LOC102553099 (N-alpha-acetyltransferase 50-like), Rattus norvegicus

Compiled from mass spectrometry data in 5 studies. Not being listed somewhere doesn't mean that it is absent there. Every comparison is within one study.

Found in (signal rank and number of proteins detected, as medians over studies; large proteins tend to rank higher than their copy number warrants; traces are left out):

• heart primordium — rank 700 of 7200 (1 study)
• primitive heart tube — rank 880 of 7100 (1 study)
• PC12 cells — rank 1100 of 3600 (1 study)
• oligodendrocyte precursor cells — rank 1300 of 3400 (1 study)
• spermatocytes — rank 1600 of 4300 (1 study)
• spermatids — rank 1600 of 4200 (1 study)
• neurointermediate lobe of pituitary — rank 2500 of 7800 (1 study)
• Sertoli cells — rank 2900 of 4400 (1 study)